**darP, Dual-action ribosomal maturation protein DarP in Pseudomonas aeruginosa**

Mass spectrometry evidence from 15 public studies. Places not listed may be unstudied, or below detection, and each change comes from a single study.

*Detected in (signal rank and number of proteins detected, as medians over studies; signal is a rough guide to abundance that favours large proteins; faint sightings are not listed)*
* cultured cells (Pseudomonas aeruginosa with Pseudomonas phage WCHPA-P1) — rank 390 of 3400 (1 study)
* cultured cells (Pseudomonas aeruginosa with Pseudomonas phage phiKZ) — rank 930 of 3000 (2 studies, 900 to 970)
* cultured cells — rank 910 of 2800 (10 studies, middle half 850 to 1000)
* intracellular in epithelial cells (Pseudomonas aeruginosa with Homo sapiens) — rank 1700 of 4200 (1 study)

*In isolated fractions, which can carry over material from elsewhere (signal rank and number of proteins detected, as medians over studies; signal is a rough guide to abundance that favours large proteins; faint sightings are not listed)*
* cultured cells, extracellular vesicles — rank 130 of 1800 (1 study)
* cultured cells, soluble fraction — rank 660 of 2200 (1 study)
* cultured cells, membranes — rank 960 of 3600 (1 study)